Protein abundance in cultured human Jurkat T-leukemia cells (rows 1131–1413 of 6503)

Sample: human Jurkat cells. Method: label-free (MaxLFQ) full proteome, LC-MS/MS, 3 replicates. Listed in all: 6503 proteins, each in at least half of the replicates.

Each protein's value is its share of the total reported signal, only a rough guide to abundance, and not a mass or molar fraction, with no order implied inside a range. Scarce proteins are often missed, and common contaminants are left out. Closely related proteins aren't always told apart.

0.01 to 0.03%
- ABCD3
- ABHD10
- ACSL3
- ACSL4
- ACSS1
- ADI1
- ADRM1
- AFG3L2
- AHCYL1
- ALDH5A1
- ANKHD1
- AP1B1
- AP1G1
- AP1M1
- AP2A1
- ARF4
- ARHGEF6
- ARHGEF7
- ARID1A
- ATAD2
- ATP1B3
- ATP2B4
- ATP5PF
- ATP6V1C1
- ATP6V1E1
- ATXN10
- BAG6
- BCCIP
- BID
- BPNT1
- BRIX1
- BTF3L4
- BYSL
- CAB39
- CBFB
- CCT6B
- CDK11B
- CDK5RAP3
- CENPV
- CHAMP1
- CHCHD2/CHCHD2P9
- CHD1
- CHERP
- CHMP4A
- CHTOP
- CLASP2
- CLUH
- CMSS1
- COPS3
- COPS5
- CORO7
- CPT1A
- CRIP1
- CSNK2A2
- CSTF2
- CTBP1
- CUL2
- CUL3
- CWF19L1
- CYB5R3
- CZIB
- DAZAP1
- DCPS
- DDX19A/DDX19B
- DDX27
- DDX39A
- DDX50
- DEF6
- DIABLO
- DNM1L
- DYNLL1
- DYNLRB1
- ECI2
- EHD1
- EIF1
- EIF1AY
- EIF2B2
- EIF3K
- EMC1
- ENOPH1
- EPB41
- EPHX2
- ERAP1
- ERO1A
- FAM114A2
- FAM98B
- FECH
- FKBP5
- FMNL1
- FRG1
- FUBP3
- GALNT2
- GAPVD1
- GATD3
- GGH
- GLG1
- GLS
- GMDS
- GMPR2
- GRK2
- GRSF1
- GTF2F2
- GTSF1
- HACD3
- HBS1L
- HDGFL2
- HDHD5
- HEXB
- HINT2
- HK2
- HLTF
- HMBS
- HPF1
- IGF2BP3
- IK
- IPO4
- IPO9
- IQGAP2
- ISG15
- ITPA
- KCNAB2
- KDM1A
- KIF15
- KIF2C
- LAMP1
- LANCL1
- LEF1
- LGALS9
- LNPEP
- LRBA
- LRRC47
- LSM4
- LYPLA2
- LZTFL1
- MACF1
- MAP1A
- MAPRE2
- MBNL1
- MCTS1
- MESD
- MFAP1
- MIX23
- MLEC
- MOV10
- MVD
- NAA50
- NAE1
- NCKAP1L
- NIP7
- NIT2
- NOC2L
- NOL11
- NSFL1C
- NUDCD1
- NUP62
- NUSAP1
- OGDH
- P4HA1
- PACSIN2
- PAF1
- PARN
- PBK
- PCID2
- PCYT2
- PDCD10
- PDHB
- PGRMC1
- PITRM1
- PMVK
- POLDIP3
- POLR2A
- PPAT
- PPIH
- PPP1CB
- PPP1R7
- PPP2R1B
- PPP2R5D
- PPP6R3
- PRPF4
- PRPSAP2
- PRXL2A
- PSMB3
- PSMD5
- PSMD8
- PSMD9
- PTPA
- PTPN1
- PTPN11
- PUM3
- PYCR1
- RAB21
- RAB2A
- RAE1
- RBM10
- RBM17
- RBM26
- RCN2
- RDH11
- RFC1
- RNF40
- RNPEP
- ROCK1
- RPIA
- RPRD1B
- RRM2
- RRP1
- RRP9
- SAMM50
- SATB1
- SEC13
- SEC23B
- SEC61A1
- SEPTIN11
- SF1
- SF3B5
- SF3B6
- SGTA
- SH3GLB2
- SHMT1
- SKIC8
- SLC7A5
- SLIRP
- SLK
- SMS
- SNRPE
- SNRPG/SNRPGP15
- SNX1
- SNX3
- SNX5
- SNX6
- SOD2
- SRRM1
- SRSF10
- SRSF11
- STAG2
- STK39
- STRBP
- STT3B
- SUPT6H
- TBCD
- TBCE
- TERF2IP
- TFAM
- THOC1
- THOC3
- TIAL1
- TNPO3
- TOMM22
- TRIM33
- TRIR
- TTC1
- TUBB2B
- TWF2
- TXLNA
- UBA3
- UBE2M
- UBXN1
- UCHL3
- UCHL5
- UFC1
- UGP2
- UMPS
- UNC45A
- UQCRH
- USP11
- USP24
- USP47
- UTP20
- VTA1
- WBP11
- WDHD1
- WDR11
- WDR3
- WDR36
- WDR43
- WDR5
- WDR77
- WDR82
- XAB2
- XPO5
- ZC3H14
- ZC3H15
- ZNF512